# Polar serum metabolites of adult male mice born to and raised on control diet (HILIC, negative mode)

Serum came from adult male C57BL/6 mice whose mothers ate a control diet during pregnancy and lactation and who were themselves kept on control diet. These are the reference animals of a maternal obesity model. Polar metabolites were measured by untargeted HILIC LC-MS/MS in negative ion mode, which covers sugars, organic acids and sugar acids.

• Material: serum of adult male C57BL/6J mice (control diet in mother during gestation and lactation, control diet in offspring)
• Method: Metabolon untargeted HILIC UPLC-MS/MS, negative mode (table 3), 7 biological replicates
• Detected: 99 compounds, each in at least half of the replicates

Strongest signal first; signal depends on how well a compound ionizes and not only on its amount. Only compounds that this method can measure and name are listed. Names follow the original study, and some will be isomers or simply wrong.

metabolite	found in
Lactic acid	7/7
Glucose	7/7
Threonic acid	7/7
Allantoin	7/7
2-Oxoglutaric acid	7/7
Gulonic acid (tentative)	7/7
Succinic acid	7/7
Erythronic acid (tentative)	7/7
2-Hydroxyisovaleric acid	7/7
Glucuronic acid	7/7
Fructose	7/7
Pyruvic acid	7/7
3-Hydroxybutyric acid	7/7
Glyceric acid	7/7
3-Hydroxyisobutyric acid	7/7
2-Hydroxybutyric acid or 2-Hydroxyisobutyric acid	7/7
Galactonic acid	7/7
Mannose	7/7
Arabonic acid or Xylonic acid	7/7
Orotic acid	7/7
myo-Inositol	7/7
N-Acetylaspartic acid	7/7
Gluconic acid	7/7
3-Hydroxy-3-methylglutaric acid	7/7
Mannitol or Sorbitol	7/7
Lyxonic acid	7/7
Fumaric acid	7/7
Cholesterol sulfate	7/7
2R,3R-Dihydroxybutyric acid	7/7
Ascorbic acid 3-sulfate (tentative)	7/7
Ribonic acid	7/7
2S,3R-Dihydroxybutyric acid	7/7
N-Acetylserine	7/7
2-Aminoadipic acid	7/7
2-Oxoadipic acid	7/7
2-O-Methylascorbic acid	7/7
Cystine	7/7
Mannonic acid (tentative)	7/7
Uracil	7/7
N-Acetylalanine	7/7
Glycerophosphoglycerol	7/7
Malonic acid	7/7
Ethylmalonic acid	7/7
N-Acetylglutamic acid	7/7
Glutaric acid	7/7
Methylmalonic acid	7/7
Ribose	7/7
3,4-Dihydroxybutyric acid	7/7
Orotidine	7/7
alpha-Ketoglutaramate (tentative)	7/7
3-Hydroxyadipic acid	7/7
Sucrose	7/7
2-Hydroxyphenylacetic acid	7/7
2-Hydroxyadipic acid	7/7
2-Ketogulonic acid	7/7
Sedoheptulose	7/7
3-Ureidoisobutyric acid	7/7
N-Acetylneuraminic acid	7/7
2-Hydroxy-4-(methylthio)butanoic acid	7/7
Glucose 6-phosphate	7/7
Allantoic acid	7/7
Ascorbic acid 2-sulfate	7/7
Succinoyltaurine	7/7
Arabitol or Xylitol	7/7
Erythritol	7/7
Homocitrulline	7/7
Pimelic acid	7/7
N-Formylanthranilic acid	7/7
Isocitric lactone	7/7
Decadienedioic acid (tentative)	6/7
Glycolic acid	7/7
Methylsuccinic acid	7/7
Mevalonic acid	7/7
Adipic acid	7/7
3-Methylglutaconic acid	7/7
allo-Threonine	7/7
Ribitol	7/7
2,3-Dihydroxyisovaleric acid	7/7
Arabinose	6/7
2,6-Dihydroxybenzoic acid	7/7
Maleic acid	7/7
2,3-Dihydroxy-2-methylbutyric acid	7/7
Itaconic acid	7/7
Xylose	7/7
N2-Acetyllysine	7/7
Dihydroorotic acid	7/7
Citraconic acid or Glutaconic acid	7/7
Ribulose or Xylulose	7/7
Phosphocreatine	6/7
Ribose 1-phosphate	6/7
S-Methylcysteine	7/7
2-Isopropylmalic acid	7/7
Hydantoin-5-propionic acid	7/7
N-Acetylglucosamine 6-phosphate	7/7
Maltose	6/7
3-Hydroxysuberic acid	4/7
N-Acetylglucosamine 1-phosphate	6/7
Guanidinosuccinic acid	7/7
N-Carbamoylaspartic acid	6/7

They are followed by threonic acid, allantoin and the TCA cycle intermediates 2-oxoglutarate and succinate. Allantoin is prominent because mice, unlike humans, oxidize urate with uricase. Threonic and erythronic acids are products of ascorbate breakdown, while gulonic acid is linked to ascorbate synthesis, which rodents carry out themselves.